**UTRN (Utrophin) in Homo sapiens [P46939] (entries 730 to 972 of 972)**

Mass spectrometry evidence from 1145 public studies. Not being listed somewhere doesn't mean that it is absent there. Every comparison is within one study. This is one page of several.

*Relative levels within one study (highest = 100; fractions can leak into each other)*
foreskin fibroblasts 100, embryonic stem cells 4, 2102Ep cells 1
Caco-2 cells membranes 100, PNT2 cells membranes 70
fractions of trophectoderm stem cells: extracellular vesicles 100, nanovesicles 71, whole 37
HEK293T cells 100, CAL-33 cells 100, Jurkat cells 54, SK-N-AS cells 10
RPE1 cells 100, U2OS cells 78, HEK293T cells 57, HCT116 cells 27
HepG2 cells 100, SNU-387 cells 89, Huh7 cells 77, HLF cells 77, down to HuH-1 cells 10
NCI-H2030 cells 100, NCI-H1975 cells 79, BLM cells 65, SK-MEL-2 cells 56, down to K562 cells 8
SW1990 cells 100, PANC-1 cells 92, Panc 10.05 cells 55, HPAC cells 21, down to AsPC-1 cells 9
HepG2 cells 100, LNCaP cells 59, GAMG cells 59, U2OS cells 39, down to RKO cells 7
HepG2 cells 100, SNU-387 cells 88, Huh7 cells 77, HLF cells 76, down to HuH-1 cells 10
GIN31 cells 100, GIN8 cells 41, astrocytes 27, GIN28 cells 26
GIN31 cells membranes 100, GIN8 cells membranes 80, astrocytes membranes 47, GIN28 cells membranes 42
SK-OV-3 cells 100, IGROV1 cells 86, KURAMOCHI cells 52, ES-2 cells 43, down to NIH:OVCAR-3 cells 25
MDA-MB-231 cells mitochondria 100, T47D cells mitochondria 87, MCF-12F cells mitochondria 39
NOMO-1 cells 100, MOLM-16 cells 70, K562 cells 42
BT-549 cells 100, MDA-MB-231 cells 39, MCF10A cells 19
fractions of HEK293T cells: microsomes 100, whole 93, SEC61b-positive ER membrane vesicles 58
fractions of aorta: anion exchange early peak 100, anion exchange late peak 61, whole extract 25
fractions of aorta: anion exchange late peak 100, whole extract 60, heparin cation exchange peak 19

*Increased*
ascending colon biopsies from pediatric patients | Crohn's disease affected area vs control | 2.6x (n=32)
human ASC/TERT1 adipose-derived mesenchymal stem cells carrying an empty vector | osteogenic induction for 14 days vs growth medium (day 0), mock control cells | 1.8x (n=3)
chromatin fraction of human BLaER1 cells | 24 h after induction vs uninduced, both DMSO vehicle | 2.3x (n=3)
human BT-549 breast cancer cells vs human MCF-10A breast epithelial cells | BT-549 triple-negative breast cancer cells vs non-tumorigenic MCF-10A cells | 5.3x (n=9)
human C3A hepatocellular carcinoma cells | 3D culture vs 2D culture | 2.1x (n=3)
embryoid bodies differentiated from human H9 embryonic stem cells vs human H9 embryonic stem cells | embryoid body differentiation vs undifferentiated stem cells | 1.5x (n=3)
embryoid bodies differentiated from human HS980 embryonic stem cells vs human HS980 embryonic stem cells | embryoid body differentiation vs undifferentiated stem cells | 2.2x (n=3)
FACS-sorted erythroid cells from in vitro differentiation of human CD34+ hematopoietic stem and progenitor cells | late basophilic stage vs proerythroblast/early basophilic stage | 2.3x (n=4)
human HCC827 lung adenocarcinoma cells | gefitinib-resistant HCC827/GR vs parental HCC827 | 1.8x (n=3)
extracellular vesicles from human HEK-293T cells | TSPAN2 overexpression vs CD63 overexpression | 1.8x (n=3)
human induced pluripotent stem cells undergoing hepatogenic differentiation | day 12 of hepatogenic differentiation vs day 0 undifferentiated | 2.9x (n=4)
human induced pluripotent stem cells undergoing hepatogenic differentiation | day 20 of HC3X differentiation vs day 0 undifferentiated | 3.1x (n=4)
induced hepatocytes differentiated from human iPSCs in culture vs human induced pluripotent stem cells | induced hepatocytes vs iPSCs, both control | 3.1x (n=5)
human iPSC-derived cardiomyocytes | day 60 vs day 5 of maturation, cTnC D65A mutant | 2.5x (n=3)
human induced pluripotent stem cells differentiated into keratinocytes in culture | day 17 of differentiation vs day 0 | 1.8x (n=5)
human Ff-I01 iPSCs differentiated into hepatocyte-like cells in 2D culture | day 9 of differentiation vs day 0 iPSCs | 1.9x (n=3)
human Ff-I01 iPSCs differentiated into hepatocyte-like cells in 2D culture | day 11 of differentiation vs day 0 iPSCs | 4.1x (n=3)
human Ff-I01 iPSCs differentiated into hepatocyte-like cells in 2D culture | day 13 of differentiation vs day 0 iPSCs | 7.3x (n=3)
human Ff-I01 iPSCs differentiated into hepatocyte-like cells in 2D culture | day 17 of differentiation vs day 0 iPSCs | 8x (n=2)
human Ff-I01 iPSCs differentiated into hepatocyte-like cells in 2D culture | day 21 of differentiation vs day 0 iPSCs | 4x (n=3)
immortalized human KM155C25 skeletal muscle satellite cells | differentiation day 2 (48 h) vs proliferating myoblasts (day -1) | 1.3x (n=3)
immortalized human KM155C25 skeletal muscle satellite cells | differentiation day 3 (72 h) vs proliferating myoblasts (day -1) | 1.7x (n=3)
immortalized human KM155C25 skeletal muscle satellite cells | differentiation day 4 (96 h) vs proliferating myoblasts (day -1) | 1.8x (n=3)
liver tissue from patients with hepatocellular carcinoma | hepatocellular carcinoma tumor vs adjacent non-tumor tissue | 1.5x (n=124)
RIPA-soluble protein fraction of human liver tissue | alcohol-related cirrhosis vs healthy liver | 1.8x (n=11)
human LNCaP prostate cancer cells vs human RWPE-1 benign prostate epithelial cells | LNCaP prostate cancer cells vs benign RWPE-1 cells, both in MEM | 7.2x (n=3)
monocyte-derived myeloid cells from healthy human blood donors vs monocytes from healthy human blood donors | M1 macrophages vs monocytes | 3.3x (n=3)
monocyte-derived myeloid cells from healthy human blood donors vs monocytes from healthy human blood donors | M2 macrophages vs monocytes | 2.4x (n=3)
human MCF7 breast cancer cells | STARD7 shRNA knockdown vs control shRNA | 1.7x (n=3)
human MCF7 breast cancer cells | long-term estrogen-deprived (LTED) vs parental, both serum-starved and unstimulated | 4.3x (n=3)
human MCF7 breast cancer cells | tamoxifen-resistant (TAMR) vs parental, both serum-starved and unstimulated | 2.2x (n=3)
human MCF7 breast cancer cells | long-term estrogen-deprived (LTED) cells in their own estrogen-free medium vs parental cells in normal medium | 3.4x (n=3)
human MCF7 breast cancer cells | tamoxifen-resistant (TAMR) cells with 4-hydroxytamoxifen vs parental cells in normal medium | 1.9x (n=3)
human MCF7 breast cancer cells | long-term estrogen deprivation vs parental regular medium | 3.2x (n=3)
human MDA-MB-231 breast cancer cells vs human MCF-10A breast epithelial cells | MDA-MB-231 triple-negative breast cancer cells vs non-tumorigenic MCF-10A cells | 2.1x (n=9)
human MEG-01 megakaryoblastic cells | wild-type FLI1 overexpression vs empty vector | 1.5x (n=4)
human MO3.13 oligodendroglial cell line | PMA (96 h) vs untreated | 1.8x (n=3)
human MO3.13 oligodendroglial cell line | PMA vs untreated | 1.5x (n=3)
monocyte-derived myeloid cells from healthy human blood donors | CAF-induced MDSC vs immature dendritic cells | 3x (n=3)
neural progenitor cells differentiated from human induced pluripotent stem cells vs human induced pluripotent stem cells | neural progenitor cells vs pluripotent stem cells | 6.6x (n=6)
human PC3 prostate cancer cells vs human RWPE-1 benign prostate epithelial cells | PC3 prostate cancer cells vs benign RWPE-1 cells, both in MEM | 7.9x (n=3)
human ReNcell neural stem cells differentiated into neurons | day 3 vs day 0 of neuronal induction, 2D culture | 1.7x (n=2)
human ReNcell neural stem cells differentiated into neurons | day 8 vs day 0 of neuronal induction, 2D culture | 1.9x (n=2)
human ReNcell neural stem cells differentiated into neurons | day 18 vs day 0 of neuronal induction, 2D culture | 1.6x (n=2)
human ReNcell neural stem cells differentiated into neurons | day 3 vs day 0 of neuronal induction, 3D culture | 1.6x (n=2); this study has 2 more such comparisons
laser-microdissected grey matter of temporal cortex from human post-mortem brain | semantic dementia vs non-demented controls | 1.8x (n=22)
human naive pluripotent stem cells differentiated in 2D culture toward trophectoderm | 2% DMSO vs N2B27 medium without DMSO | 3.7x

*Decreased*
human A1847 ovarian cancer cells | dBET6-resistant vs parental | 1.6x (n=4)
human A549 cells expressing doxycycline-induced V5-tagged proteins | IFNα (500 U/ml, 16 h) vs no IFNα, in V5-EGFP expressing cells | 1.7x (n=3)
brain organoids derived from human induced pluripotent stem cells | prototypic OROV BeAn infection vs mock | 1.7x (n=3)
surgically resected breast tissue from patients with triple-negative breast cancer | triple-negative breast tumor vs matched adjacent non-tumor tissue | 1.9x (n=9)
brain microvessels isolated from post-mortem human cortex | development group (neonates and infants) vs children and adults | 1.7x (n=10)
colon tissue from colorectal cancer patients | colorectal cancer tumor vs adjacent normal tissue | 1.9x (n=45)
colorectal adenocarcinoma tissue of colorectal cancer patients vs colonic mucosa of colorectal cancer patients | colorectal adenocarcinoma vs matched benign colonic mucosa | 1.8x (n=15)
cortical neurons differentiated from human induced pluripotent stem cells vs neural progenitor cells differentiated from human induced pluripotent stem cells | neurons vs neural progenitor cells | 31x (n=6)
10-week cortical organoids differentiated from human induced pluripotent stem cells vs human induced pluripotent stem cells (UCLiOO017-A-1 line) | cortical organoids (IDMA medium) vs undifferentiated iPSCs | 65x (n=3)
esophageal biopsies from humans | Barrett's esophagus vs normal esophagus | 6.9x (n=5)
microdissected parenchymal regions of pancreas from pancreatic ductal adenocarcinoma patients | neoplastic parenchyma vs histologically healthy acinar parenchyma | 2.1x (n=9)
human HEK293 Flp-In T-REx cells | ATP5MG-tFT expression vs no fusion protein | quantified only in no fusion (n=4)
human HEK293 wild-type cells | hypoxia (1% O2, 1 week) vs normoxia (21% O2) | 1.8x (n=3)
lysosomes purified from human HEK293T cells | LYSET knockout vs wild type | 1.9x (n=3)
hepatic progenitor cells (day 9 of differentiation) derived from human embryonic stem cells | HNF4A DNA-binding domain deletion vs wild type, at day 9 | 1.6x (n=4)
human HFF-1 foreskin fibroblasts | HCMV infection (72 h) vs mock, in wild-type cells | 1.6x (n=4)
human hTERT RPE-1 retinal pigment epithelial cells | ionizing radiation-induced senescence vs proliferating cells | 1.6x (n=4)
proliferative early-passage human IMR90 lung fibroblasts | hydrogen peroxide (2 h, lysed 24 h later) vs untreated | 1.5x (n=3)
human hiPSC-derived Ngn2-induced neurons vs human hiPSCs | Ngn2-induced neurons (18 days) vs hiPSCs | 2.5x (n=2)
H9 human embryonic stem cells differentiating into induced neurons by NGN2 induction | day 2 vs day 0 of neuronal differentiation | 1.3x (n=2)
H9 human embryonic stem cells differentiating into induced neurons by NGN2 induction | day 4 vs day 0 of neuronal differentiation | 1.4x (n=2)
H9 human embryonic stem cells differentiating into induced neurons by NGN2 induction | day 8 vs day 0 of neuronal differentiation | 1.5x (n=2)
H9 human embryonic stem cells differentiating into induced neurons by NGN2 induction | day 10 vs day 0 of neuronal differentiation | 1.6x (n=2)
H9 human embryonic stem cells differentiating into induced neurons by NGN2 induction | day 12 vs day 0 of neuronal differentiation | 1.7x (n=2)
human iPSC-derived cells carrying doxycycline-inducible NGN2, cultured feeder-free | day 7 of neuronal induction vs undifferentiated iPSCs | 5.4x (n=3)
human iPSC-derived cells carrying doxycycline-inducible NGN2, cultured feeder-free | day 14 of neuronal induction vs undifferentiated iPSCs | 3.4x (n=3)
human induced pluripotent stem cells 201B7 vs human dermal fibroblasts HDF1388 in culture | iPSC 201B7 vs parental dermal fibroblasts | 3x (n=3)
laser-microdissected inner epidermis (excluding stratum corneum) of human skin biopsies | lesional psoriasis skin vs healthy control skin | 1.5x (n=8)
small extracellular vesicles from the supernatant of human iPSC-derived astrocytes | TNFα and IL-1β stimulation (14 days) vs unstimulated | 2.6x (n=5)
human KOLF2.1J iPSCs differentiated into neurons in culture | day 7 of neuronal differentiation vs undifferentiated iPSCs | 2.2x (n=5)
human KOLF2.1J iPSCs differentiated into neurons in culture | day 21 of neuronal differentiation vs undifferentiated iPSCs | 2.1x (n=5)
human KOLF2.1J iPSCs differentiated into neurons in culture | day 28 of neuronal differentiation vs undifferentiated iPSCs | 3x (n=5)
human NGN3-inducible iPSC-derived neurons (NGN3m line) differentiated in culture | day 1 vs day 0 of doxycycline-induced NGN3 differentiation | 4.2x (n=3)
human NGN3-inducible iPSC-derived neurons (NGN3m line) differentiated in culture | day 5 vs day 0 of doxycycline-induced NGN3 differentiation | 3x (n=3)
human jejunal enteroids derived from adult stem cells | basal-out suspension culture vs Matrigel culture, both in differentiation medium for 6 days | 2.5x (n=4)
human jejunal enteroids derived from adult stem cells | apical-out suspension culture vs Matrigel culture, both in differentiation medium for 6 days | 2.5x (n=4)
human JMSU1 bladder cancer cells | erdafitinib-resistant vs parental | 1.8x (n=3)
NP-40-soluble proteins of human K562 cells | heat shock (2 h recovery) vs mock shock | 2x (n=3)
human K562 chronic myeloid leukemia cells and their imatinib-resistant derivative ImR | imatinib-resistant ImR vs parental K562, both drug-free | 1.4x (n=4)
liver tissue of hepatocellular carcinoma patients | hepatocellular carcinoma tumor vs matched adjacent non-tumor tissue | 1.6x (n=8)
liver tissue of patients with metastatic colorectal cancer vs colon tissue of patients with metastatic colorectal cancer | liver metastasis vs normal adjacent colon mucosa | 3.1x (n=4)
lung tissue of non-small cell lung cancer patients | lung tumor vs normal tumor-adjacent tissue | 2.6x (n=25)
membrane proteins from human lung adenocarcinoma cell lines | CL1-5 cell line vs CL1-0 cell line | 4x (n=3)
airway cells laser-microdissected from human lung tissue sections | fibrotic honeycomb airways vs non-fibrotic control airways | 1.5x (n=6)
human LX-2 hepatic stellate cell line lysates | TGF-β1 vs untreated | 1.5x (n=6)
WHO grade I meningioma tumour tissue from patients | formalin-fixed paraffin-embedded vs fresh frozen preservation | 2.3x (n=8)
extracellular vesicles secreted by human MOLM-14 acute myeloid leukemia cells | 100 nM crenolanib vs DMSO control | 1.7x (n=3)
extracellular vesicles secreted by human MOLM-14 acute myeloid leukemia cells | 10 nM crenolanib plus 50 nM HPI-1 vs DMSO control | 1.5x (n=3)
primary human myotubes differentiated in culture from skeletal muscle myoblasts in serum-free medium | IGF1 supplementation vs none, day 8 of differentiation | 1.5x (n=4)
primary human myotubes differentiated in culture from skeletal muscle myoblasts in serum-free medium | IGF1 supplementation vs none, day 10 of differentiation | 1.6x (n=4)
formalin-fixed paraffin-embedded pancreas tissue from people | acinar cell carcinoma vs normal | 3x (n=9)
formalin-fixed paraffin-embedded pancreas tissue from people | pancreatoblastoma vs normal | 4.4x (n=9)
formalin-fixed paraffin-embedded pancreas tissue from people | pancreatic ductal adenocarcinoma vs normal | 8x (n=9)
human RD embryonal rhabdomyosarcoma cells | STAU1 knockdown vs control | 1.9x (n=3)
human induced pluripotent stem cell-derived retinal pigment epithelium monolayers | 48 h after enzymatic dissociation vs undissociated monolayer | 1.4x (n=3)
human SEM B-cell acute lymphoblastic leukemia cells carrying an auxin-inducible degron on CTCF | CTCF degradation by IAA (12 h) vs untreated | 1.3x (n=3)
human SEM B-cell acute lymphoblastic leukemia cells carrying an auxin-inducible degron on CTCF | CTCF degradation by IAA (24 h) vs untreated | 1.5x (n=3)
human SEM B-cell acute lymphoblastic leukemia cells carrying an auxin-inducible degron on CTCF | CTCF degradation by IAA (48 h) vs untreated | 1.8x (n=3)
in vitro differentiated human SGBS adipocytes | 10 µM TBBPA vs DMSO (8 days) | 1.9x (n=4)
in vitro differentiated human SGBS adipocytes | 10 µM TCBPA vs DMSO (8 days) | 1.8x (n=4)
human SH-SY5Y neuroblastoma cells | differentiation for 10 days vs undifferentiated, wild type | 1.5x (n=3)
human SKBR3 cells | 10-fold excess cysteine vs complete medium (24 h) | 1.6x (n=3)
patient-derived SU-DIPGXIII diffuse midline glioma cells | FB23-2 (8 µM, 24 h) vs DMSO | 3.7x (n=3)
human thymus tissue | type B3 thymoma vs type A thymoma | 2.7x (n=5)

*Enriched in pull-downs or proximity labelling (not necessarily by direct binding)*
human cells expressing BirA-FLAG fusion proteins, biotin-labelled proteins | EIF4A2-BirA-FLAG BioID vs EGFP-BirA-FLAG BioID | 2.3x (n=2)
streptavidin pull-downs of biotinylated proteins from human cells expressing APEX constructs | APEX-KCNK3 pull-down vs YFP or empty-vector control | quantified only in APEX-KCNK3 (n=3)
Sid-bait resin pull-downs from human cultured cells | Sid bait pull-down vs resin without bait, untreated cells | quantified only in untreated, Sid (n=3)
Sid-bait resin pull-downs from human cultured cells | Sid bait pull-down vs resin without bait, monensin-treated cells | quantified only in monensin, Sid (n=3)
streptavidin bead pull-downs from lysates of differentiated human KM571 muscle cells | tcDNA TSB-C1 pull-down vs beads alone | 4.4x (n=3)
NeutrAvidin pull-downs from human H1299 cells carrying doxycycline-inducible AXL-BirA*-FLAG | AXL-BirA* with doxycycline and biotin vs biotin only | quantified only in AXL BioID (n=3)
NeutrAvidin pull-downs from human H1299 cells carrying doxycycline-inducible AXL-BirA*-FLAG | AXL-BirA* with doxycycline and biotin vs doxycycline only | quantified only in AXL BioID (n=3)
BirA*-FLAG bait BioID streptavidin pull-downs from human Flp-In T-REx 293 cells | Kir2.1 wild-type BioID vs transmembrane control BioID | 8.6x (n=3)
GFP-Trap pull-downs from human HEK-293 T-REx Flp-In cells | GFP-METTL9 pull-down vs GFP alone | quantified only in GFP-METTL9 (n=3)
BioID streptavidin pull-downs from human HEK293 cells | AXL-BirA-HA pull-down vs BirA-HA alone, both not stimulated | quantified only in AXL bait (n=3)
BioID streptavidin pull-downs from human HEK293 cells | AXL-BirA-HA pull-down vs BirA-HA alone, both stimulated with GAS6 | quantified only in AXL bait GAS6 (n=3)
streptavidin pull-downs from human Flp-In T-REx HEK293 cells expressing BirA* fusion proteins, treated with tetracycline and biotin | EPHB6-BirA*-FLAG pull-down vs YFP-BirA*-FLAG control | 13x (n=3)
streptavidin pull-downs of biotinylated proteins from human HEK293 cells | APEX2-CFTR WT pull-down vs non-transfected cells | 30x (n=3)
streptavidin pull-downs of biotinylated proteins from human HEK293 cells | TurboID-CFTR WT pull-down vs non-transfected cells | 7.5x (n=4)
streptavidin pull-downs of miniTurbo proximity labelling in human Flp-In T-REx 293 cells | LYN-miniTurbo pull-down vs GFP-miniTurbo, both DMSO | 8.7x (n=3)
streptavidin pull-downs from human HEK293T cells transiently expressing BirA* fusion proteins | BirA*-LSD1 pull-down vs BirA*-NLS | 3.4x (n=3)
streptavidin pull-downs from human HEK293T cells transiently expressing BirA* fusion proteins | HDAC1-BirA* pull-down vs BirA*-NLS | 10x (n=3)
streptavidin pull-downs from human HEK293T cells transiently expressing BirA* fusion proteins | BirA*-CoREST1 pull-down vs BirA*-NLS | 3.1x (n=3)
streptavidin pull-downs from human HEK293T cells transiently expressing BirA* fusion proteins | BirA*-PHF21A pull-down vs BirA*-NLS | 4.6x (n=3)
human 293T cells | organic solvent extraction of cross-linked nucleic acid-protein complexes vs total cell lysate | 3.8x (n=3)
human 293T cells expressing APEX2 alone or APEX2-tagged ER exit site components | APEX2-SEC13 vs APEX2 alone, in parental cells | quantified only in PAR SEC13 (n=4)
human 293T cells expressing APEX2 alone or APEX2-tagged ER exit site components | APEX2-SEC23B vs APEX2 alone, in parental cells | quantified only in PAR SEC23B (n=4)
human 293T cells expressing APEX2 alone or APEX2-tagged ER exit site components | APEX2-SEC24A vs APEX2 alone, in parental cells | quantified only in PAR SEC24A (n=4)
human 293T cells expressing APEX2 alone or APEX2-tagged ER exit site components | APEX2-SEC12 vs APEX2 alone, in TECPR2 mutant cells | quantified only in MUT SEC12 (n=4); this study has 3 more such comparisons
BioID streptavidin pull-downs from human HEK293T cells | TRMT112-BirA* pull-down vs BirA* alone | 10x (n=5)
streptavidin pull-downs from human HEK293 T-REx cells expressing BirA*-FLAG fusions, induced with tetracycline and treated with biotin | EPHA2-BirA*-FLAG BioID vs YFP-BirA*-FLAG control | 11x (n=3)
anti-p53 (DO1) RIME pull-downs from nuclei of human HepG2 cells | p53 pull-down vs IgG control, in starvation medium | 85x (n=3)
streptavidin pull-downs from human HLF hepatocellular carcinoma cells expressing doxycycline-induced BirA-tagged proteins | BirA-alpha-catenin pull-down vs BirA empty vector | 3.3x (n=3)
BioID streptavidin pull-downs from human LN229 glioblastoma cells | AXL-BirA-HA pull-down vs BirA-HA alone, both not stimulated | 35x (n=3)
BioID streptavidin pull-downs from human LN229 glioblastoma cells | AXL-BirA-HA pull-down vs BirA-HA alone, both stimulated with GAS6 | 26x (n=3)
streptavidin BioID pull-downs from human LX-2 hepatic stellate cells | BirA-TAZ pull-down vs BirA empty | 15x (n=3)
BioID streptavidin pull-downs from human melanoma cells | MCAM-BirA*-HA pull-down vs Lyn11-BirA*-HA pull-down | 3x (n=3)
anti-galectin-9 immunoprecipitates from human monocyte-derived dendritic cells vs anti-IgG isotype control immunoprecipitates from human monocyte-derived dendritic cells | galectin-9 IP vs isotype IgG IP | quantified only in Gal9 IP (n=3)
streptavidin pull-downs of biotinylated proteins from human MRC-5/hTERT lung fibroblasts expressing TurboID fusions | IFNAR2-TurboID vs Lyn11-GFP-TurboID, both with IFN-α2 for 60 min | 2.1x (n=3)
streptavidin pull-downs of biotinylated proteins from human MRC-5/hTERT lung fibroblasts expressing TurboID fusions | TYK2-TurboID vs TurboID-GFP-NES, both with IFN-α2 for 120 min | 4.2x (n=3)
anti-MFN2 immunoprecipitations from human MShef11 embryonic stem cells vs anti-IgG control immunoprecipitations from human MShef11 embryonic stem cells | MFN2 pull-down vs IgG control pull-down, in wild-type cells | 2.7x (n=3)
streptavidin pull-downs from human NB4 promyelocytic leukemia cells differentiated with ATRA for 7 days | BirA-KINDLIN3 vs wild type, both with biotin | 55x (n=3)
streptavidin pull-downs from human NB4 promyelocytic leukemia cells differentiated with ATRA for 7 days | BirA-KINDLIN3 vs wild type, both without added biotin | 8.4x (n=3)
immunoprecipitates from oocyte-like cells differentiated from human H9 embryonic stem cells with BMP4 and BOLL overexpression | anti-BOLL pull-down vs IgG control pull-down | 3.6x (n=2)
streptavidin pull-downs from a human pancreatic cell line (KP4, Suit-2 or h6c7) expressing BirA* constructs | BirA*-KRasG12V pull-down vs BirA* alone, cells on plastic dishes | 6.8x (n=3)
GFP-Trap pull-downs from human PC3 prostate cancer cells | GFP-IQSEC1 variant 4 pull-down vs GFP alone | 23x (n=3)
streptavidin pull-downs from human U87MG glioma cells | surface-biotinylated capture vs control capture, normoxia | 3.8x (n=3)
streptavidin pull-downs from human U87MG glioma cells | surface-biotinylated capture vs control capture, hypoxia | 6x (n=3)
streptavidin pull-downs from human U87MG glioma cells | endocytosed biotinylated capture vs control capture, hypoxia | 4x (n=3)

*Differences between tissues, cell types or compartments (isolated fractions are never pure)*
Homo sapiens | embryonal carcinoma cells vs foreskin fibroblasts | 82x lower (n=3)
Homo sapiens A549 cells | late vs early endosomes, infected without amphotericin B | 1.8x lower (n=3)
Homo sapiens | primary adipocytes vs stromal vascular fraction | 1.8x higher (n=7)
guanidine-HCl extracts of thoracic aortic aneurysm tissue from patients | anion exchange late peak vs protein extract | 2.4x higher (n=3)
guanidine-HCl extracts of thoracic aortic aneurysm tissue from patients | anion exchange early peak vs protein extract | 4.1x higher (n=3)
archival FFPE triple-negative breast cancer tissue, laser-microdissected cellular neighborhoods | immune-enriched vs tumor-enriched cellular neighborhood | 4.1x higher (n=4)
Homo sapiens culture medium | CAF secretome vs colorectal cancer cell secretome | 1.5x higher (n=9)
Homo sapiens CD4+ T cells | membrane/organelle fraction vs cytosol, resting cells | 1.7x higher (n=3)
Homo sapiens | artery vs adjacent parenchyma, non-demented control | quantified only in Control artery (n=4)
cortical brain tissue of healthy adult humans | isolated cerebral vessels vs bulk cortical tissue | 6.4x higher (n=4)
Homo sapiens | cultured fibroblasts vs cultured keratinocytes | 5.7x higher (n=5)
Homo sapiens | embryonic stem cells vs foreskin fibroblasts | 21x lower (n=3)
Homo sapiens | fibroblasts vs embryonic stem cells | 1.8x higher (n=3)
Homo sapiens | fibroblasts vs iPSCs | 2.2x higher (n=3)
Homo sapiens | foreskin fibroblasts vs H9 embryonic stem cells | 2.4x higher (n=3)
Homo sapiens | foreskin fibroblasts vs HS980 embryonic stem cells | 2.2x higher (n=3)
Homo sapiens foreskin fibroblasts | nuclear vs cytoplasmic fraction, mock-infected | 6.6x higher (n=3)
Homo sapiens HBMEC/ciB cells | plasma membrane vs crude membrane in HBMEC/ciB cells | 1.8x higher (n=3)
Homo sapiens hCMEC/D3 cells | plasma membrane vs crude membrane in hCMEC/D3 cells | 1.9x higher (n=3)
Homo sapiens | immortalized HCMEC/D3 cells vs primary HBMVEC | 1.6x lower (n=3)
Homo sapiens | HCT116 vs HCT15 cells, both with BSA vehicle | 1.8x lower (n=6)
Homo sapiens HEK293F cells | nuclear fraction vs cytoplasmic fraction | 5x higher (n=4)
Homo sapiens | hepatic stellate cells vs hepatocytes | 3.2x higher (n=3)
Homo sapiens | HepG2 cells vs PH5CH hepatocytes | 2.3x higher (n=3)
Homo sapiens | HT-29 cells vs iPSCs | 2.2x lower (n=3)
Homo sapiens | HUVECs vs iPSCs | 2.1x higher (n=3)
extracellular vesicles from conditioned medium of human Jurkat cells | 30,000 g pellet vs 10,000 g pellet | 1.8x higher (n=3)
extracellular vesicles from conditioned medium of human Jurkat cells | 100,000 g pellet vs 10,000 g pellet | 2.1x higher (n=3)
Homo sapiens | KURAMOCHI vs NIHOVCAR3 cells | 1.9x higher (n=6)
Homo sapiens | KURAMOCHI vs CAOV3 cells | 1.6x higher (n=6)
Homo sapiens | low-density vs normal-density neutrophils, both from G-CSF-treated donors | 4.9x lower (n=6)
Homo sapiens | ductal organoids vs exocrine tissue | 3x lower (n=2)
Homo sapiens | islets vs exocrine tissue, non-pregnant | 2.6x lower (n=6)
Homo sapiens | stroma vs tumor epithelium | 3x higher (n=15)
Homo sapiens | RKO cells vs iPSCs | 2.9x lower (n=3)
Homo sapiens | fibroblast-like synoviocytes vs mesenchymal stromal cells | 1.7x higher (n=5)
Homo sapiens trophectoderm stem cells | extracellular vesicles vs whole cell lysate | 2.9x higher (n=6)
Homo sapiens | type 2 vs type 1 fibres, before training | 28x higher (n=4)
Homo sapiens | whole adipose tissue vs stromal vascular fraction | 1.9x higher (n=7)

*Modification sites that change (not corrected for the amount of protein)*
K2560 acetylation (P46939): human HAP1 cells | MS-275 (3 µM, 24 h) vs untreated | 1.7x higher (n=3)
K2684 ubiquitination (GlyGly-lysine) (P46939): human meningeal cells derived from primary cells, cultured in vitro | TRAF7 knockdown vs GFP shRNA control | 3.4x lower (n=3)
S10 phosphorylation (P46939): human PANC-1 pancreatic carcinoma cells | vvDD-IL2 vaccinia virus infection vs mock | 1.6x higher (n=4)
S1405 phosphorylation (P46939): human OVCAR5 ovarian cancer cells | cisplatin for 24 h vs untreated, V5-CT45 cells | 1.6x lower (n=4)
S1405 phosphorylation (P46939): human RPE1 epithelial cells | DYRK1B-SFB overexpression (doxycycline, 36 h) vs DYRK1B control line | 1.5x lower (n=2)
S1405 phosphorylation (P46939): human RPE-1 retinal pigment epithelial cells | DYRK1A(WT)-SFB overexpression vs parental | 1.4x lower (n=4)
S1405 phosphorylation (P46939): human RPE-1 retinal pigment epithelial cells | kinase-dead DYRK1A(K188R)-SFB vs wild-type DYRK1A-SFB overexpression | 1.6x higher (n=4)
S1555 phosphorylation (P46939): washed blood platelets from healthy adult volunteers | CRP-XL (10 µg/ml, 5 min) vs resting | 1.4x lower (n=5)
S1795 phosphorylation (P46939): differentiated human SGBS adipocytes at day 12 | 2 µM rosiglitazone vs solvent control | 8.3x higher (n=4)
S1795 phosphorylation (P46939): differentiated human SGBS adipocytes at day 12 vs human SGBS preadipocytes | differentiated adipocytes (solvent) vs preadipocytes | quantified only in solvent (n=4)
S1796 phosphorylation (P46939): human OVCAR5 ovarian cancer cells | cisplatin for 24 h vs untreated, V5 control cells | quantified only in V5 untreated (n=4)
S1796 phosphorylation (P46939): differentiated human SGBS adipocytes at day 12 | 2 µM rosiglitazone vs solvent control | 7.6x higher (n=4)
S1806 phosphorylation (P46939): differentiated human SGBS adipocytes at day 12 | 2 µM rosiglitazone vs solvent control | 6.8x higher (n=4)
S1866 phosphorylation (P46939): human HepG2 cells | 10% serum (10 min) vs untreated | 140x higher (n=4)
S1866 phosphorylation (P46939): human ML-1 cells | 10% serum (10 min) vs untreated | 220x higher (n=4)
S2211 phosphorylation (P46939): human cardiac myocytes (HCM) in culture | 10% serum (10 min) vs untreated | 70x lower (n=4)
S2213 phosphorylation (P46939): human BT-474 cells | 10% serum (10 min) vs untreated | 4.1x lower (n=4)
S2213 phosphorylation (P46939): human cardiac myocytes (HCM) in culture | 10% serum (10 min) vs untreated | 2.9x higher (n=4)
S2213 phosphorylation (P46939): human HaCaT cells | 10% serum (10 min) vs untreated | 2.8x lower (n=4)
S2213 phosphorylation (P46939): human ML-1 cells | 10% serum (10 min) vs untreated | 6.9x higher (n=4)
S2223 phosphorylation (P46939): washed blood platelets from healthy adult volunteers | CRP-XL (10 µg/ml, 5 min) vs resting | 1.6x higher (n=5)
S2223 phosphorylation (P46939): human cardiac myocytes (HCM) in culture | 10% serum (10 min) vs untreated | 98x higher (n=4)
S2223 phosphorylation (P46939): human ML-1 cells | 10% serum (10 min) vs untreated | 89x higher (n=4)
S295 phosphorylation (P46939): human PANC-1 pancreatic carcinoma cells | vvDD-IL2 vaccinia virus infection vs mock | 1.3x higher (n=4)
S295 phosphorylation (P46939): differentiated human SGBS adipocytes at day 12 | 2 µM rosiglitazone vs solvent control | 4.5x higher (n=4)
S295 phosphorylation (P46939): differentiated human SGBS adipocytes at day 12 vs human SGBS preadipocytes | differentiated adipocytes (solvent) vs preadipocytes | 2.6x higher (n=4)
S3297 phosphorylation (P46939): human HCT116 cells | Salmonella infection (30 min) vs uninfected | 1.5x higher (n=3)
S3297 phosphorylation (P46939): human HCT116 cells | Salmonella infection (2 h) vs uninfected | 1.5x higher (n=3)
Y3281 phosphotyrosine (P46939): washed blood platelets from healthy adult volunteers | CRP-XL (10 µg/ml, 5 min) vs resting | 2.1x higher (n=5)
Y3281 phosphorylation (P46939): human pancreatic tissue | pancreatic tumor vs non-tumor tissue | 2.4x lower (n=15)